Title: Arabidopsis thaliana Alpha/beta-Hydrolases superfamily protein (At2g32520) [AT2G32520]

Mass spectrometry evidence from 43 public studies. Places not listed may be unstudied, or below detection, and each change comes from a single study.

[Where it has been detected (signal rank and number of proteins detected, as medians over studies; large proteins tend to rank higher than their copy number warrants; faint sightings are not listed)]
• root — no. 370 of 5700 (4 studies, 240 to 960)
• shoot — no. 640 of 3700 (3 studies, 500 to 1500)
• cultured cells — no. 860 of 4700 (2 studies, 190 to 1500)
• leaf epidermis (Arabidopsis thaliana with Fusarium graminearum) — no. 830 of 3600 (1 study)
• whole plant — no. 1000 of 4600 (5 studies, 760 to 1900)
• seed — no. 1200 of 4600 (2 studies, 650 to 1600)
• leaf epidermis — no. 1100 of 3700 (1 study)
• rosette — no. 1000 of 2500 (1 study)
• seedling — no. 1300 of 4100 (14 studies, middle half 1100 to 1600)
• leaf — no. 1100 of 2800 (9 studies, middle half 920 to 1400)
• dry seed — no. 1600 of 2800 (1 study)

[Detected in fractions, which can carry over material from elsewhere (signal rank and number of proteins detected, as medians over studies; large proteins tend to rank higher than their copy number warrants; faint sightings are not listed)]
• cell suspension culture, soluble fraction — no. 150 of 6000 (1 study)
• leaf apoplast, apoplastic fluid (Arabidopsis thaliana with Albugo laibachii) — no. 340 of 2000 (1 study)
• leaf apoplast, apoplastic fluid — no. 350 of 1800 (1 study)
• leaf apoplast, apoplastic fluid (Arabidopsis thaliana with Albugo candida) — no. 500 of 2000 (1 study)
• hypocotyl, cytosol — no. 610 of 2900 (1 study)
• seed, monosomes — no. 1200 of 6300 (1 study)

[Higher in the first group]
• seeds of Arabidopsis thaliana accession Cvi-0; imbibed (48 h) vs after-ripened seeds, monosomal fraction: 2.8x (n=3)
• seedlings of Arabidopsis thaliana Col-0; 150 mM NaCl for 2 days vs untreated, in Col-0: 1.8x (n=3)

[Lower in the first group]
• roots of Arabidopsis thaliana seedlings; G. diazotrophicus PAL5 volatiles (21 days) vs no volatiles: 1.6x (n=3)
• whole seedlings of Arabidopsis thaliana Col-0 grown 3 days in the dark; 96 h white light vs 0 h (etiolated): 1.5x (n=3)